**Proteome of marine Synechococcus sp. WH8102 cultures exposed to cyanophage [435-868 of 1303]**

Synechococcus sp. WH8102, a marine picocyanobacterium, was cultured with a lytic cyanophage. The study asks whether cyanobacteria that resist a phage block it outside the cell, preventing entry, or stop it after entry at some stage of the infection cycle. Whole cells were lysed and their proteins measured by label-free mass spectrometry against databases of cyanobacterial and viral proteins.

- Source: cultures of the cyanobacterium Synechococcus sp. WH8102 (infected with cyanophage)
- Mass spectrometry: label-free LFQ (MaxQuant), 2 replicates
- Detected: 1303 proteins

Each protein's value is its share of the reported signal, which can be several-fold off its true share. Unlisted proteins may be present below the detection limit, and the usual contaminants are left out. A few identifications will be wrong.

rank	id	protein_name	amount (%)
435	gi|499441130	GTP cyclohydrolase I	0.028
436	gi|499441384	DUF2470 domain-containing protein	0.028
437	gi|499440049	dTDP-glucose 4,6-dehydratase	0.027
438	gi|499440673	tetratricopeptide repeat protein	0.027
439	gi|1180291823	ATP-dependent metallopeptidase FtsH/Yme1/Tma family protein	0.027
440	gi|499441751	ATP-dependent helicase	0.027
441	gi|755153003	urea ABC transporter substrate-binding protein	0.027
442	gi|499439593		0.027
443	gi|499441705	hypothetical protein	0.027
444	gi|499440327	transcriptional regulator	0.026
445	gi|499439738	histidine triad nucleotide-binding protein	0.026
446	gi|499440430	23S rRNA (guanosine(2251)-2-O)-methyltransferase RlmB	0.026
447	gi|51316339	15,16-dihydrobiliverdin:ferredoxin oxidoreductase	0.026
448	gi|499439515	magnesium transporter	0.026
449	gi|499440257	hypothetical protein	0.026
450	gi|499441526	AIR synthase	0.026
451	gi|81574046	30S ribosomal protein S14	0.026
452	gi|499439504	serine O-acetyltransferase	0.026
453	gi|499440422	peptide-methionine (S)-S-oxide reductase MsrA	0.026
454	gi|499440235	asparaginase	0.026
455	gi|499441021	RNA polymerase sigma factor, RpoD/SigA family	0.026
456	gi|499439609	Histidine--tRNA ligase	0.026
457	gi|499440200	type I glyceraldehyde-3-phosphate dehydrogenase	0.025
458	gi|33638944	hypothetical	0.025
459	gi|499439709	hypothetical protein	0.025
460	gi|499441661	NADH-quinone oxidoreductase subunit J	0.025
461	gi|54036130	Circadian clock protein KaiB	0.025
462	gi|499439422	DNA topoisomerase 4 subunit A	0.025
463	gi|499441347	glycerol kinase	0.025
464	gi|499440864	hypothetical protein	0.025
465	gi|499441842	asparagine synthase (glutamine-hydrolyzing)	0.025
466	gi|499440993	hypothetical protein	0.025
467	gi|499441283	ribonuclease P	0.025
468	gi|499441340	PhoH family protein	0.025
469	gi|499441749	Alanine--tRNA ligase	0.024
470	gi|499441698	Glutathione synthetase	0.024
471	gi|1180291833	signal peptidase I	0.024
472	gi|499440367	Ribose-phosphate pyrophosphokinase	0.024
473	gi|499440363	4-alpha-glucanotransferase	0.024
474	gi|755152899	sensor histidine kinase	0.024
475	gi|499441328	J domain-containing protein	0.024
476	gi|499441024	hypothetical protein	0.024
477	gi|499441560	TrkA family potassium uptake protein	0.024
478	gi|499440446	hypothetical protein	0.024
479	gi|499441288	Serine--tRNA ligase	0.024
480	gi|499439584	glycosyl transferase	0.023
481	gi|499440181	DUF3727 domain-containing protein	0.023
482	gi|499441734	preprotein translocase subunit SecE	0.023
483	gi|499441588	B12-binding domain-containing radical SAM protein	0.023
484	gi|499439552	hypothetical protein	0.023
485	gi|499440221	magnesium chelatase subunit H	0.023
486	gi|499440669	Chaperone protein dnaK1	0.023
487	gi|499440072	long-chain fatty acid--CoA ligase	0.023
488	gi|499441721	hypothetical protein	0.023
489	gi|499441556	NAD(P)/FAD-dependent oxidoreductase	0.023
490	gi|499440039	DEAD/DEAH box helicase	0.022
491	gi|499440051	dTDP-4-dehydrorhamnose 3,5-epimerase	0.022
492	gi|499440692	1-deoxy-D-xylulose-5-phosphate synthase	0.022
493	gi|755154340	hypothetical protein	0.022
494	gi|499441405	HEAT repeat domain-containing protein	0.022
495	gi|499439834	aldolase	0.022
496	gi|499441323	ABC transporter ATP-binding protein	0.022
497	gi|499440120	DUF3370 domain-containing protein	0.022
498	gi|499441756	diflavin flavoprotein A	0.022
499	gi|499439642	FAD-dependent oxidoreductase	0.021
500	gi|499439963	acyl-ACP--UDP-N-acetylglucosamine O-acyltransferase	0.021
501	gi|499440013	Histidinol dehydrogenase	0.021
502	gi|499439543	hypothetical protein	0.021
503	gi|499439641	BCCT family transporter	0.021
504	gi|499440176	DUF3685 domain-containing protein	0.021
505	gi|499439426	DUF502 domain-containing protein	0.021
506	gi|33638861	hypothetical	0.021
507	gi|499440167	CopG family transcriptional regulator	0.021
508	gi|499441025	FKBP-type peptidyl-prolyl cis-trans isomerase	0.021
509	gi|499439961	UDP-3-O-acyl-N-acetylglucosamine deacetylase	0.021
510	gi|499441584	thioredoxin	0.021
511	gi|499441087	aminotransferase class V-fold PLP-dependent enzyme	0.021
512	gi|755154007	hydantoin utilization protein	0.02
513	gi|50400950	4-hydroxy-3-methylbut-2-enyl diphosphate reductase	0.02
514	gi|918005427	class I SAM-dependent methyltransferase	0.02
515	gi|1180291856	SulP family inorganic anion transporter	0.02
516	gi|499440052	glucose-1-phosphate thymidylyltransferase	0.02
517	gi|499440676	ATP phosphoribosyltransferase regulatory subunit	0.02
518	gi|499441047	PIN/TRAM domain-containing protein	0.02
519	gi|81575304	Phosphoglucosamine mutase	0.02
520	gi|499441679	hypothetical protein	0.02
521	gi|51316338	Phycoerythrobilin:ferredoxin oxidoreductase	0.02
522	gi|499441112	carboxysome peptide A	0.019
523	gi|499441604	membrane protein	0.019
524	gi|499440859	DUF1993 domain-containing protein	0.019
525	gi|755152927	creatininase	0.019
526	gi|499440736	SDR family NAD(P)-dependent oxidoreductase	0.019
527	gi|499440170	hypothetical protein	0.019
528	gi|755153845	hypothetical protein	0.019
529	gi|499439548	Holliday junction ATP-dependent DNA helicase RuvB	0.019
530	gi|499441657	LuxR family transcriptional regulator	0.019
531	gi|499439560	mannose-1-phosphate guanylyltransferase/mannose-6-phosphate isomerase	0.019
532	gi|499441447	molybdopterin-synthase adenylyltransferase MoeB	0.019
533	gi|499440143	polyprenyl synthetase family protein	0.018
534	gi|499440399	1,4-dihydroxy-2-naphthoyl-CoA synthase	0.018
535	gi|33632630	putative photosystem II oxygen-evolving complex 23K protein PsbP	0.018
536	gi|499439748	peptide-methionine (R)-S-oxide reductase	0.018
537	gi|499441289	RIP metalloprotease RseP	0.018
538	gi|499441651	NADH-quinone oxidoreductase subunit L	0.018
539	gi|499439802	sulfotransferase	0.018
540	gi|499440062	DUF3539 domain-containing protein	0.018
541	gi|755153664	hypothetical protein	0.018
542	gi|499439983	DUF3086 domain-containing protein	0.017
543	gi|499439751	chromosome segregation protein SMC	0.017
544	gi|33639373	conserved hypothetical protein	0.017
545	gi|499439465	glycosyltransferase family 1 protein	0.017
546	gi|499441593	6-carboxytetrahydropterin synthase	0.017
547	gi|499439696	hypothetical protein	0.017
548	gi|33639227	Ham1 protein homolog	0.017
549	gi|499440105	DNA polymerase I	0.017
550	gi|499441351	LysM peptidoglycan-binding domain-containing protein	0.017
551	gi|755152903	murein biosynthesis integral membrane protein MurJ	0.017
552	gi|499439688	dCTP deaminase	0.017
553	gi|54036403	Adaptive-response sensory-kinase SasA	0.017
554	gi|499441707	histidinol-phosphate aminotransferase family protein	0.017
555	gi|499441085	NifU family protein	0.017
556	gi|499439855	NAD-dependent dehydratase	0.017
557	gi|499441330	SulP family inorganic anion transporter	0.017
558	gi|499440508	hypothetical protein	0.017
559	gi|499441133	long-chain acyl-[acyl-carrier-protein] reductase	0.017
560	gi|499440287	hypothetical protein	0.017
561	gi|499440050	dTDP-4-dehydrorhamnose reductase	0.016
562	gi|499439484	aspartate kinase	0.016
563	gi|499440227	hypothetical protein	0.016
564	gi|755153830	Acetylornithine aminotransferase	0.016
565	gi|499440718	hypothetical protein	0.016
566	gi|499439624	MCE family protein	0.016
567	gi|499439957	phosphoribosylamine--glycine ligase	0.016
568	gi|499439806	hypothetical protein	0.016
569	gi|33632196	Zinc metallopeptidase M20/M25/M40 family	0.016
570	gi|499441863	molybdenum cofactor biosynthesis protein B	0.016
571	gi|499440162	NAD(P)/FAD-dependent oxidoreductase	0.015
572	gi|499440941	ABC transporter ATP-binding protein	0.015
573	gi|918005423	hypothetical protein	0.015
574	gi|499441676	magnesium protoporphyrin IX methyltransferase	0.015
575	gi|33632663	conserved hypothetical protein	0.015
576	gi|499441601	tetratricopeptide repeat protein	0.015
577	gi|499440066	glycosyltransferase family 1 protein	0.015
578	gi|499439729	Fe-S cluster assembly protein SufB	0.015
579	gi|499440860	hypothetical protein	0.015
580	gi|499441884	Polyphosphate kinase	0.015
581	gi|499441041	D-alanine--D-alanine ligase	0.015
582	gi|499440525	hypothetical protein	0.015
583	gi|499439463	hypothetical protein	0.015
584	gi|499441001	5-nucleotidase SurE	0.015
585	gi|499441693	secreted protease	0.014
586	gi|499439474	glycosyltransferase family 2 protein	0.014
587	gi|1180291804	amidophosphoribosyltransferase	0.014
588	gi|499440316	protein-tyrosine-phosphatase	0.014
589	gi|499440991	DUF3122 domain-containing protein	0.014
590	gi|499440905	Histidine biosynthesis bifunctional protein HisIE	0.014
591	gi|33639461	conserved hypothetical protein	0.014
592	gi|499441042	hypothetical protein	0.014
593	gi|499441237	Prolipoprotein diacylglyceryl transferase	0.014
594	gi|499441666	DUF3352 domain-containing protein	0.014
595	gi|499441200	hypothetical protein	0.014
596	gi|755154171	hypothetical protein	0.014
597	gi|499440106	efflux RND transporter periplasmic adaptor subunit	0.014
598	gi|499440490	glycosyl transferase	0.014
599	gi|499441429	hypothetical protein	0.014
600	gi|499441252	daunorubicin resistance protein DrrA family ABC transporter ATP-binding protein	0.013
601	gi|499439689	thymidylate synthase (FAD)	0.013
602	gi|499439596	3-deoxy-manno-octulosonate cytidylyltransferase	0.013
603	gi|499441011	phycobiliprotein lyase	0.013
604	gi|499439604	hypothetical protein	0.013
605	gi|499441479	preprotein translocase subunit SecY	0.013
606	gi|499440625	RNB domain-containing ribonuclease	0.013
607	gi|499441489	Peptide chain release factor 1	0.013
608	gi|499440415	DUF1350 domain-containing protein	0.013
609	gi|499441727	ribonuclease HI	0.013
610	gi|499441314	hypothetical protein	0.013
611	gi|33638657	hypothetical	0.013
612	gi|499439569	cation:proton antiporter	0.013
613	gi|499441407	HEAT repeat domain-containing protein	0.013
614	gi|499441137	DUF1092 domain-containing protein	0.013
615	gi|499440931	GMC family oxidoreductase	0.013
616	gi|755154448	5-(carboxyamino)imidazole ribonucleotide synthase	0.013
617	gi|499439790	diguanylate cyclase	0.012
618	gi|499441125	DUF1817 domain-containing protein	0.012
619	gi|499439462	hypothetical protein	0.012
620	gi|33639064	hypothetical	0.012
621	gi|499440889	hypothetical protein	0.012
622	gi|1180291843	aluminum resistance family protein	0.012
623	gi|499440528	cobalamin biosynthesis protein CobW	0.012
624	gi|499439443	UDP-N-acetylmuramate--L-alanine ligase	0.012
625	gi|33632809	conserved hypothetical protein	0.012
626	gi|499440680	peroxiredoxin	0.012
627	gi|499441768	replicative DNA helicase	0.012
628	gi|1180291812	hypothetical protein	0.012
629	gi|499440752	hypothetical protein	0.012
630	gi|33632866	hypothetical	0.012
631	gi|755154627	hypothetical protein	0.012
632	gi|499441353	hypothetical protein	0.012
633	gi|499439895	class I SAM-dependent methyltransferase	0.012
634	gi|499441389	hypothetical protein	0.012
635	gi|499440213	DUF4335 domain-containing protein	0.012
636	gi|499441736	lactoylglutathione lyase	0.012
637	gi|499439573	FAD-binding oxidoreductase	0.012
638	gi|499441828	urea ABC transporter ATP-binding protein UrtD	0.012
639	gi|755154628	ABC transporter ATP-binding protein	0.012
640	gi|499441656	methylenetetrahydrofolate reductase	0.012
641	gi|499441748	Biosynthetic arginine decarboxylase	0.012
642	gi|499441877	hypothetical protein	0.012
643	gi|499441567	PDZ domain-containing protein	0.012
644	gi|499440906	hypothetical protein	0.012
645	gi|499441864	uroporphyrinogen-III C-methyltransferase	0.012
646	gi|499441163	arsenate reductase family protein	0.012
647	gi|499440934	glutathione S-transferase family protein	0.012
648	gi|499440696	hypothetical protein	0.012
649	gi|755154353	hypothetical protein	0.012
650	gi|499441088	UDP-N-acetylmuramoyl-L-alanyl-D-glutamate--2,6-diaminopimelate ligase	0.011
651	gi|499440233	ribosome silencing factor	0.011
652	gi|499440270	hypothetical protein	0.011
653	gi|499441162	hypothetical protein	0.011
654	gi|499441076	carboxypeptidase	0.011
655	gi|499441610	TIGR01777 family protein	0.011
656	gi|499439904	ferredoxin	0.011
657	gi|499440214	DUF3038 domain-containing protein	0.011
658	gi|499440208	HAMP domain-containing protein	0.011
659	gi|499441446	hypothetical protein	0.011
660	gi|499441440	putative glutamate--cysteine ligase	0.011
661	gi|499441194	iron ABC transporter permease	0.011
662	gi|499440165	cupin fold metalloprotein, WbuC family	0.011
663	gi|499439821	multidrug ABC transporter	0.011
664	gi|33632462	conserved hypothetical protein	0.011
665	gi|499439425	hypothetical protein	0.011
666	gi|499440649	hypothetical protein	0.011
667	gi|499441175	DUF2854 domain-containing protein	0.011
668	gi|499441738	AarF/ABC1/UbiB kinase family protein	0.011
669	gi|499440596	Methionyl-tRNA formyltransferase	0.01
670	gi|499440348	DNA-binding response regulator	0.01
671	gi|499441648	DUF3172 domain-containing protein	0.01
672	gi|81573829	Shikimate kinase	0.01
673	gi|499439732	SufS family cysteine desulfurase	0.01
674	gi|499439651	HlyC/CorC family transporter	0.01
675	gi|54036287	50S ribosomal protein L35	0.01
676	gi|755153042	hypothetical protein	0.01
677	gi|499440697	hypothetical protein	0.01
678	gi|33632989	ABC transporter possibly for trehalose/maltose, ATP binding component	0.01
679	gi|499441739	hypothetical protein	0.01
680	gi|755154137	RNA polymerase sigma factor, RpoD/SigA family	0.01
681	gi|499441258	transcriptional regulator	0.01
682	gi|755153910	DNA-binding protein	0.01
683	gi|499440571	putative selenate ABC transporter substrate-binding protein	0.0099
684	gi|755152877	KpsF/GutQ family sugar-phosphate isomerase	0.0099
685	gi|499440261	glucosylglycerol 3-phosphatase	0.0098
686	gi|499440602	UbiX family flavin prenyltransferase	0.0098
687	gi|755153191	pyrroline-5-carboxylate reductase	0.0097
688	gi|499440032	adenosylmethionine--8-amino-7-oxononanoate transaminase	0.0097
689	gi|499439540	DNA-binding response regulator	0.0097
690	gi|499441319	ABC transporter ATP-binding protein	0.0097
691	gi|499439858	N-acetylneuraminate synthase	0.0096
692	gi|499439498	glycosyl transferase	0.0096
693	gi|33638860	hypothetical	0.0096
694	gi|33639635	formyltetrahydrofolate deformylase	0.0096
695	gi|499439755	phage holin family protein	0.0096
696	gi|499439650	orotate phosphoribosyltransferase	0.0095
697	gi|499440191	gfo/Idh/MocA family oxidoreductase	0.0095
698	gi|499439965	peptide-methionine (S)-S-oxide reductase	0.0095
699	gi|755154475	KR domain-containing protein	0.0094
700	gi|499439909	NAD+ synthase	0.0094
701	gi|81574817	Pyridoxine 5-phosphate synthase	0.0094
702	gi|499440133	Nif11-like leader peptide family natural product precursor	0.0094
703	gi|499439542	hypothetical protein	0.0093
704	gi|499441829	urea ABC transporter permease subunit UrtC	0.0093
705	gi|33632655	conserved hypothetical protein	0.0093
706	gi|499440947	DUF3136 domain-containing protein	0.0092
707	gi|499440620	hypothetical protein	0.0092
708	gi|499440486	lipid ABC transporter permease	0.0092
709	gi|499440297	hypothetical protein	0.0092
710	gi|499441547	RND transporter	0.0091
711	gi|499441134	aldehyde oxygenase (deformylating)	0.0091
712	gi|499439856	aminotransferase DegT	0.009
713	gi|499441084	Probable malate:quinone oxidoreductase	0.009
714	gi|499440769	hypothetical protein	0.0089
715	gi|499440405	SAM-dependent methyltransferase	0.0089
716	gi|499440665	S-methyl-5-thioadenosine phosphorylase	0.0089
717	gi|499441606	iron-sulfur cluster assembly accessory protein	0.0089
718	gi|499439501	hypothetical protein	0.0089
719	gi|499440232	DUF3318 domain-containing protein	0.0088
720	gi|499439618	rubredoxin	0.0088
721	gi|499439810	capsule polysaccharide transporter	0.0088
722	gi|499439633	thioredoxin family protein	0.0088
723	gi|499440820	DUF1348 domain-containing protein	0.0088
724	gi|499440207	polyphosphate kinase 2	0.0087
725	gi|499441638	[acyl-carrier-protein] S-malonyltransferase	0.0087
726	gi|499440326	sodium:proton antiporter	0.0087
727	gi|499440458	protein translocase subunit SecF	0.0086
728	gi|499440409	carbon-nitrogen hydrolase family protein	0.0086
729	gi|499441577	inositol phosphatase	0.0086
730	gi|499440467	tRNA 2-selenouridine(34) synthase MnmH	0.0086
731	gi|499441452	prephenate dehydrogenase/arogenate dehydrogenase family protein	0.0085
732	gi|499441872	hypothetical protein	0.0085
733	gi|499440879	DUF1824 domain-containing protein	0.0085
734	gi|755154553	Guanylate kinase	0.0085
735	gi|499441786	dioxygenase	0.0084
736	gi|33632300	putative phosphorylase kinase	0.0084
737	gi|499439625	magnesium chelatase ATPase subunit D	0.0084
738	gi|33632163	possible glycosyltransferase	0.0083
739	gi|499441760	NADPH-dependent oxidoreductase	0.0083
740	gi|499439950	methyltransferase domain-containing protein	0.0083
741	gi|755154512	RNA methyltransferase	0.0083
742	gi|499440840	hypothetical protein	0.0083
743	gi|499441348	FAD-dependent oxidoreductase	0.0082
744	gi|33639486	conserved hypothetical protein	0.0082
745	gi|499440808	cytochrome P450	0.0081
746	gi|499441522	Lipoyl synthase 1	0.0081
747	gi|499440777	hypothetical protein	0.008
748	gi|499440212	hypothetical protein	0.008
749	gi|499439848	polysaccharide deacetylase	0.008
750	gi|499441255	cytochrome c oxidase subunit II	0.008
751	gi|499439803	hypothetical protein	0.008
752	gi|33639074	conserved hypothetical protein	0.0079
753	gi|499439652	gfo/Idh/MocA family oxidoreductase	0.0079
754	gi|71153644	Thiazole synthase	0.0079
755	gi|499441309	glycine/betaine ABC transporter ATP-binding protein	0.0079
756	gi|499441003	bifunctional riboflavin kinase/FAD synthetase	0.0078
757	gi|755154681	DUF3134 domain-containing protein	0.0078
758	gi|499440075	S-adenosylmethionine:tRNA ribosyltransferase-isomerase	0.0078
759	gi|33632659	conserved hypothetical protein	0.0077
760	gi|499440704	ATP-dependent Clp protease ClpS	0.0077
761	gi|499440844	hypothetical protein	0.0077
762	gi|33632525	putative dihydropteroate synthase	0.0077
763	gi|499440550	peptide chain release factor 3	0.0077
764	gi|499441063	hypothetical protein	0.0077
765	gi|499440675	inositol monophosphatase	0.0076
766	gi|33633469	conserved hypothetical protein	0.0076
767	gi|499440140	HD family phosphohydrolase	0.0076
768	gi|499441375	ferredoxin	0.0076
769	gi|499440651	DUF4330 domain-containing protein	0.0075
770	gi|499441823	mannosyl-3-phosphoglycerate phosphatase-related protein	0.0075
771	gi|499441761	pirin family protein	0.0075
772	gi|499441107	CO2 hydration protein	0.0075
773	gi|499439761	hypothetical protein	0.0074
774	gi|499439924	hypothetical protein	0.0074
775	gi|499441517	hypothetical protein	0.0074
776	gi|499441568	DUF2973 domain-containing protein	0.0073
777	gi|499440854	hypothetical protein	0.0073
778	gi|499441555	phosphoadenylyl-sulfate reductase	0.0072
779	gi|499439649	hypothetical protein	0.0072
780	gi|499441015	membrane protein	0.0072
781	gi|54036131	Circadian clock protein KaiA	0.0072
782	gi|755154567	glycosyltransferase family 39 protein	0.0072
783	gi|755153921	VOC family protein	0.0072
784	gi|1105112674	DUF4278 domain-containing protein	0.0072
785	gi|499441185	carboxypeptidase M32	0.0072
786	gi|499440022	sodium:proline symporter	0.0072
787	gi|33632658	hypothetical	0.0071
788	gi|499441419	HEAT repeat domain-containing protein	0.0071
789	gi|33632511	two-component response regulator	0.007
790	gi|499439890	HEPN domain-containing protein	0.007
791	gi|38605162	Ribosomal protein L11 methyltransferase	0.007
792	gi|499439561	Ribosome maturation factor RimM	0.007
793	gi|499440728	molecular chaperone DnaJ	0.007
794	gi|499439684	DUF3084 domain-containing protein	0.007
795	gi|499440652	DUF1995 domain-containing protein	0.007
796	gi|499440741	metal ABC transporter substrate-binding protein	0.007
797	gi|499440522	CIA30 family protein	0.007
798	gi|499441238	precorrin-4 C(11)-methyltransferase	0.0069
799	gi|33632569	conserved hypothetical	0.0069
800	gi|499440197	mechanosensitive ion channel family protein	0.0069
801	gi|499441234	DUF3067 domain-containing protein	0.0069
802	gi|499441053	glycosyltransferase family 4 protein	0.0068
803	gi|755153098	hypothetical protein	0.0068
804	gi|499441362	PDZ domain-containing protein	0.0068
805	gi|499441665	phosphohistidine phosphatase	0.0068
806	gi|499439539	sugar-binding protein	0.0068
807	gi|499439747	hypothetical protein	0.0068
808	gi|33633165	conserved hypothetical protein	0.0068
809	gi|499440240	SulP family inorganic anion transporter	0.0068
810	gi|499441458		0.0067
811	gi|499439805	hypothetical protein	0.0067
812	gi|499440336	TIGR00159 family protein	0.0067
813	gi|499440554	33 kDa chaperonin	0.0066
814	gi|499439445	thiamine-phosphate kinase	0.0066
815	gi|33633216	conserved hypothetical protein	0.0066
816	gi|499441675	N-acetylglucosamine-6-phosphate deacetylase	0.0065
817	gi|499441854	hypothetical protein	0.0065
818	gi|499439546	hypothetical protein	0.0064
819	gi|499439733	S9 family peptidase	0.0064
820	gi|499440526	uracil phosphoribosyltransferase	0.0064
821	gi|499440920	DUF3007 domain-containing protein	0.0064
822	gi|499441325	endonuclease MutS2	0.0064
823	gi|499440802	hypothetical protein	0.0064
824	gi|499440048	glycosyltransferase family 2 protein	0.0064
825	gi|499439807	hypothetical protein	0.0064
826	gi|499441174	hypothetical protein	0.0063
827	gi|499440738	glycerol acyltransferase	0.0063
828	gi|499441286	hypothetical protein	0.0062
829	gi|499441589	DUF4346 domain-containing protein	0.0062
830	gi|499440834	hypothetical protein	0.0062
831	gi|499441909	glycosyl transferase family 1	0.0062
832	gi|33633312	conserved hypothetical protein CpeS	0.0061
833	gi|499440102	sodium-dependent transporter	0.0061
834	gi|499440229	alanine:cation symporter family protein	0.006
835	gi|499439571	alpha/beta hydrolase	0.006
836	gi|499439607	glycosyl transferase family 1	0.006
837	gi|33639297	hypothetical	0.006
838	gi|499440729	nucleotidyltransferase domain-containing protein	0.006
839	gi|499439631	deoxyribodipyrimidine photo-lyase	0.006
840	gi|81574030	Dimethylglycine N-methyltransferase	0.0059
841	gi|33633175	Putative Riboflavin synthase alpha chain	0.0059
842	gi|499441128	multidrug transporter	0.0058
843	gi|499441641	tRNA (adenosine(37)-N6)-threonylcarbamoyltransferase complex dimerization subunit type 1 TsaB	0.0058
844	gi|499441435	MRP family ATP-binding protein	0.0058
845	gi|499440795	hypothetical protein	0.0058
846	gi|755154242	RNA methyltransferase	0.0058
847	gi|499439976	Orotidine 5-phosphate decarboxylase	0.0058
848	gi|499439717	hypothetical protein	0.0057
849	gi|499439675	3-isopropylmalate dehydratase small subunit	0.0057
850	gi|499439859	UDP-N-acetylglucosamine 2-epimerase (hydrolyzing)	0.0057
851	gi|499440244	amino acid ABC transporter ATP-binding protein	0.0057
852	gi|81574322	Dihydroorotase	0.0057
853	gi|499441145	class I SAM-dependent methyltransferase	0.0057
854	gi|499439700	hypothetical protein	0.0056
855	gi|33632269	conserved hypothetical protein	0.0056
856	gi|499440425	DUF3288 domain-containing protein	0.0056
857	gi|499440513	LPS export ABC transporter ATP-binding protein	0.0056
858	gi|499440839	DUF2130 domain-containing protein	0.0056
859	gi|499440387	tetratricopeptide repeat protein	0.0056
860	gi|499440325	ABC transporter ATP-binding protein	0.0056
861	gi|499440433	DNA polymerase III subunit alpha	0.0055
862	gi|499440332	DUF952 domain-containing protein	0.0055
863	gi|499441013		0.0055
864	gi|499440712	TPM domain-containing protein	0.0055
865	gi|499440882	NAD(P)H-quinone oxidoreductase subunit 4	0.0055
866	gi|499441413	phycobiliprotein lyase	0.0054
867	gi|499439668	cytochrome-c oxidase	0.0054
868	gi|499441165	inorganic pyrophosphatase	0.0054